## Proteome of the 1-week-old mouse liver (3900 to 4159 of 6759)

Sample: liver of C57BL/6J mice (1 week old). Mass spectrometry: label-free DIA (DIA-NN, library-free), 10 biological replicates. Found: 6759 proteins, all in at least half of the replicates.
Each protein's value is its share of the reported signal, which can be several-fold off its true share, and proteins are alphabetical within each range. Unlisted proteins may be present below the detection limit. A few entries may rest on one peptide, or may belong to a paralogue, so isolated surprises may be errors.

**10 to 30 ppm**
Aladin (Aaas); Phospholipid-transporting ATPase ABCA1 (Abca1); Angiotensin-converting enzyme (Ace); Fatty acid CoA ligase Acsl3 (Acsl3); A-kinase anchor protein 12 (Akap12); RAC-beta serine/threonine-protein kinase (Akt2); Aldehyde dehydrogenase, cytosolic 1 (Aldh1a7); Fructose-bisphosphate aldolase (Aldoart1); Alpha-ketoglutarate-dependent dioxygenase alkB homolog 3 (Alkbh3); Anaphase-promoting complex subunit 4 (Anapc4); tRNA endonuclease ANKZF1 (Ankzf1); Adenine nucleotide translocase lysine N-methyltransferase (Antkmt); Apolipoprotein C-III (Apoc3); ADP-ribosylation factor GTPase-activating protein 3 (Arfgap3); Rho guanine nucleotide exchange factor 2 (Arhgef2); Rho guanine nucleotide exchange factor (GEF) 26 (Arhgef26); E3 ubiquitin-protein ligase ARIH1 (Arih1); Armadillo repeat-containing protein 10 (Armc10); Arylsulfatase A (Arsa); Splicing regulator ARVCF (Arvcf); Adipocyte-related X-chromosome expressed sequence 1 (Arxes1/Arxes2); Isoaspartyl peptidase/L-asparaginase (Asrgl1); ATPase family, AAA domain-containing 2B (Atad2b); Plasma membrane calcium-transporting ATPase 4 (Atp2b4); Probable phospholipid-transporting ATPase IIA (Atp9a); BAG family molecular chaperone regulator 2 (Bag2).
BCAS3 microtubule associated cell migration factor (Bcas3); Bcl-2-like protein 1 (Bcl2l1); Dual E2 ubiquitin-conjugating enzyme/E3 ubiquitin-protein ligase BIRC6 (Birc6); Biogenesis of lysosome-related organelles complex 1 subunit 1 (Bloc1s1); Ribosome biogenesis protein BOP1 (Bop1); Lys-63-specific deubiquitinase BRCC36 (Brcc3); eIF5-mimic protein 1 (Bzw2); Complement component C8 alpha chain (C8a); Calcium/calmodulin-dependent protein kinase type II subunit gamma (Camk2g); Caspase-1 (Casp1); Cell division cycle protein 16 homolog (Cdc16); Anaphase-promoting complex subunit CDC26 (Cdc26); Cyclin-dependent kinase 2-associated protein 1 (Cdk2ap1); CCAAT/enhancer-binding protein alpha (Cebpa); Protein CEBPZOS (Cebpzos); Cell surface hyaluronidase (Cemip2); Centrosomal protein of 170 kDa protein B (Cep170b); Centrin-1 (Cetn1); Small ribosomal subunit protein mS37 (Chchd1); Coiled-coil-helix-coiled-coil-helix domain-containing 10 (Chchd10); MICOS complex subunit Mic25 (Chchd6); Cytosolic iron-sulfur assembly component 2A (Ciao2a); Anamorsin (Ciapin1); CLIP-associating protein 1 (Clasp1); CCR4-NOT transcription complex subunit 6-like (Cnot6l); Collagen alpha-1(IV) chain (Col4a1).
COMM domain-containing protein 4 (Commd4); Cytochrome c oxidase assembly protein COX14 (Cox14); Heme A synthase COX15 (Cox15); Cleavage and polyadenylation specificity factor subunit 4 (Cpsf4); 2010005H15Rik protein (Csta2); Spliceosome-associated protein CWC15 homolog (Cwc15); DDB1- and CUL4-associated factor 7 (Dcaf7); Dynactin subunit 5 (Dctn5); dCTP pyrophosphatase 1 (Dctpp1); ATP-dependent RNA helicase DHX30 (Dhx30); Dynein axonemal heavy chain 17 (Dnah17); DnaJ homolog subfamily C member 9 (Dnajc9); Desmocollin-1 (Dsc1); D-aminoacyl-tRNA deacylase 2 (Dtd2); Dysferlin (Dysf); Interferon-induced, double-stranded RNA-activated protein kinase (Eif2ak2); Engulfment and cell motility protein 1 (Elmo1); Ephrin type-A receptor 1 (Epha1); Ena/VASP-like protein (Evl); Exocyst complex component 1 (Exoc1); Exocyst complex component 4 (Exoc4); F-box only protein 3 (Fbxo3); FH1/FH2 domain-containing protein 1 (Fhod1); Filamin-C (Flnc); Flotillin-2 (Flot2); Protein FMC1 homolog (Fmc1).
Ketosamine-3-kinase (Fn3krp); Fibrous sheath-interacting protein 2 (Fsip2); Tissue alpha-L-fucosidase (Fuca1); RNA-binding protein FXR2 (Fxr2); FYVE and coiled-coil domain-containing protein 1 (Fyco1); Galactocerebrosidase (Galc); Polypeptide N-acetylgalactosaminyltransferase 11 (Galnt11); GRB10-interacting GYF protein 2 (Gigyf2); PDZ domain-containing protein GIPC1 (Gipc1); ARF GTPase-activating protein GIT2 (Git2); Golgi-associated plant pathogenesis-related protein 1 (Glipr2); GDP-mannose 4,6 dehydratase (Gmds); Glia maturation factor gamma (Gmfg); Golgin subfamily A member 3 (Golga3); Golgi membrane protein 1 (Golm1); Glypican-4 (Gpc4); G-protein coupled receptor 182 (Gpr182); Orexin receptor type 2 (Hcrtr2); E3 ubiquitin-protein ligase HECTD3 (Hectd3); Protein HEXIM1 (Hexim1); Hypermethylated in cancer 2 protein (Hic2); Hexokinase-2 (Hk2); Intercellular adhesion molecule 2 (Icam2); Integrin-linked kinase-associated serine/threonine phosphatase 2C (Ilkap); Integrator complex subunit 7 (Ints7); Integrin alpha-M (Itgam).
Integral membrane protein 2B (Itm2b); Intersectin-2 (Itsn2); Potassium channel subfamily T member 1 (Kcnt1); BTB/POZ domain-containing protein KCTD11 (Kctd11); Kinesin-like protein KIF22 (Kif22); Kinesin-like protein KIF2A (Kif2a); Kinesin light chain 1 (Klc1); Importin subunit alpha-5 (Kpna1); Protein KTI12 homolog (Kti12); Ragulator complex protein LAMTOR3 (Lamtor3); LanC-like protein 2 (Lancl2); La ribonucleoprotein 1B (Larp1b); LLGL scribble cell polarity complex component 2 (Llgl2); Putative RNA-binding protein Luc7-like 1 (Luc7l); Latexin (Lxn); Dual specificity mitogen-activated protein kinase kinase 7 (Map2k7); Methyltransferase-like 27 (Mettl27); Mitofusin-2 (Mfn2); Misshapen-like kinase 1 (Mink1); Inositol oxygenase (Miox); Large ribosomal subunit protein bL20m (Mrpl20); Large ribosomal subunit protein bL27m (Mrpl27); Large ribosomal subunit protein bL35m (Mrpl35); Small ribosomal subunit protein uS11m (Mrps11); Macrophage scavenger receptor types I and II (Msr1); Myotubularin (Mtm1).
Mitochondrial transcription rescue factor 1 (Mtres1); Unconventional myosin-Vb (Myo5b); Unconventional myosin-VI (Myo6); Mitotic-spindle organizing protein 2 (Mzt2); N-alpha-acetyltransferase 30 (Naa30); Condensin complex subunit 1 (Ncapd2); Nuclear cap-binding protein subunit 3 (Ncbp3); Nectin-2 (Nectin2); E3 ubiquitin-protein ligase NEDD4-like (Nedd4l); Serine/threonine-protein kinase Nek9 (Nek9); Negative elongation factor D (Nelfcd); H/ACA ribonucleoprotein complex subunit 2 (Nhp2); Protein Niban 2 (Niban2); Nipped-B-like protein (Nipbl); Nicotinamide/nicotinic acid mononucleotide adenylyltransferase 3 (Nmnat3); NAD(P)H dehydrogenase [quinone] 1 (Nqo1); GTPase NRas (Nras); 7-methylguanosine phosphate-specific 5'-nucleotidase (Nt5c3b); Nucleobindin-2 (Nucb2); Nucleoporin NUP188 (Nup188); NTF2-related export protein 1 (Nxt1); Polyadenylate-binding protein (Pabpc2); Serine/threonine-protein kinase PAK 1 (Pak1); PALM2-AKAP2 fusion protein (Pakap); Pantothenate kinase 1 (Pank1); Partitioning defective 3 homolog (Pard3).
Pyruvate dehydrogenase phosphatase regulatory subunit, mitochondrial (Pdpr); Sister chromatid cohesion protein PDS5 homolog A (Pds5a); Pescadillo homolog (Pes1); Peroxisomal membrane protein 11B (Pex11b); Peroxisomal targeting signal 2 receptor (Pex7); Phosphatase and actin regulator 4 (Phactr4); 5-phosphohydroxy-L-lysine phospho-lyase (Phykpl); GPI-anchor transamidase component PIGT (Pigt); Phosphatidylinositol 5-phosphate 4-kinase type-2 alpha (Pip4k2a); Type 1 phosphatidylinositol 4,5-bisphosphate 4-phosphatase (Pip4p1); 1-phosphatidylinositol 4,5-bisphosphate phosphodiesterase beta-3 (Plcb3); Pleckstrin homology domain-containing family O member 2 (Plekho2); Phospholipid scramblase 3 (Plscr3); Protein O-glucosyltransferase 3 (Poglut3); DNA polymerase delta catalytic subunit (Pold1); Polymerase delta-interacting protein 3 (Poldip3); Inositol hexakisphosphate and diphosphoinositol-pentakisphosphate kinase 2 (Ppip5k2); Serine/threonine-protein phosphatase 4 regulatory subunit 3A (Ppp4r3a); Peptidylprolyl isomerase domain and WD repeat-containing protein 1 (Ppwd1); Peroxiredoxin-6 (Prdx6b); Serine/threonine-protein kinase PRP4 homolog (Prp4k); Proteasome activator complex subunit 4 (Psme4); Phosphatidylinositol 3,4,5-trisphosphate 3-phosphatase and dual-specificity protein phosphatase PTEN (Pten); Receptor-type tyrosine-protein phosphatase alpha (Ptpra); Receptor-type tyrosine-protein phosphatase delta (Ptprd); DNA repair protein RAD50 (Rad50).
Ras-related protein Rap-2b (Rap2b); RNA-binding protein 15 (Rbm15); RNA-binding protein 7 (Rbm7); RNA-binding motif, single-stranded-interacting protein 2 (Rbms2); RNA-binding protein with multiple splicing 2 (Rbpms2); Retinol dehydrogenase 13 (Rdh13); Reticulophagy regulator 2 (Retreg2); Reticulophagy regulator 3 (Retreg3); RAB7A-interacting MON1-CCZ1 complex subunit 1 (Rimoc1); Ribose-5-phosphate isomerase (Rpia); Ribosomal protein S6 kinase alpha-1 (Rps6ka1); Protein RUFY3 (Rufy3); RWD domain-containing protein 4 (Rwdd4); Scaffold attachment factor B2 (Safb2); Secretory carrier-associated membrane protein 2 (Scamp2); Protein scribble homolog (Scrib); Vesicle transport protein SFT2C (Sft2d3); Heparan N-sulfatase (Sgsh); Shootin-1 (Shtn1); Sickle tail protein (Skt); Mitochondrial 2-oxodicarboxylate carrier (Slc25a21); Choline transporter-like protein 1 (Slc44a1); Sodium- and chloride-dependent betaine transporter (Slc6a12); Solute carrier organic anion transporter family member 2A1 (Slco2a1); SWI/SNF-related matrix-associated actin-dependent regulator of chromatin subfamily A member 2 (Smarca2); SWI/SNF complex subunit SMARCC1 (Smarcc1).
SWI/SNF-related matrix-associated actin-dependent regulator of chromatin subfamily D member 2 (Smarcd2); Cyclic GMP-AMP phosphodiesterase SMPDL3A (Smpdl3a); Sorting nexin-17 (Snx17); Nuclear autoantigen Sp-100 (Sp100); Sphingosine kinase 2 (Sphk2); Spectrin alpha chain, erythrocytic 1 (Spta1); Spectrin beta chain, erythrocytic (Sptb); Sequestosome-1 (Sqstm1); SRSF protein kinase 1 (Srpk1); Signal transducer and activator of transcription 2 (Stat2); Serine/threonine-protein kinase 38 (Stk38); Striatin-4 (Strn4); Syntaxin-17 (Stx17); Small ubiquitin-related modifier 3 (Sumo3); ATP-dependent RNA helicase SUPV3L1, mitochondrial (Supv3l1); Symplekin (Sympk); Phosphatidate cytidylyltransferase, mitochondrial (Tamm41); Serine/threonine-protein kinase TAO1 (Taok1); tRNA (guanosine(18)-2'-O)-methyltransferase TARBP1 (Tarbp1); Deoxyribonuclease TATDN1 (Tatdn1); TBC1 domain family member 13 (Tbc1d13); TBC1 domain family member 24 (Tbc1d24); Tubulin-specific chaperone E (Tbce); F-box-like/WD repeat-containing protein TBL1X (Tbl1x); Transcription elongation factor A protein 3 (Tcea3); Treacle protein (Tcof1).
Tryptophan 2,3-dioxygenase (Tdo2); THO complex subunit 6 homolog (Thoc6); Talin-2 (Tln2); Apoptosis-stimulating of p53 protein 2 (Tp53bp2); Tryptase beta-2 (Tpsb2); Tripartite motif-containing protein 14 (Trim14); Pre-rRNA-processing protein TSR1 homolog (Tsr1); Golgi apparatus membrane protein TVP23 homolog B (Tvp23b); Ubiquitin-conjugating enzyme E2 C (Ube2c); Ubiquitin-conjugating enzyme E2 E3 (Ube2e3); Ubiquitin conjugation factor E4 A (Ube4a); UBX domain-containing protein 7 (Ubxn7); Uridine-cytidine kinase-like 1 (Uckl1); Uroporphyrinogen-III synthase (Uros); Ubiquitin carboxyl-terminal hydrolase 8 (Usp8); Vesicle-associated membrane protein 7 (Vamp7); Vacuolar protein sorting-associated protein 45 (Vps45); WD repeat- and FYVE domain-containing protein 4 (Wdfy4); WD repeat-containing and planar cell polarity effector protein fritz homolog (Wdpcp); WD repeat-containing protein 18 (Wdr18); ATPase WRNIP1 (Wrnip1); Xin actin-binding repeat-containing protein 2 (Xirp2); 5'-3' exoribonuclease 1 (Xrn1); Protein YIPF3 (Yipf3); Zinc finger protein-like 1 (Zfpl1); Zinc finger FYVE domain-containing protein 1 (Zfyve1).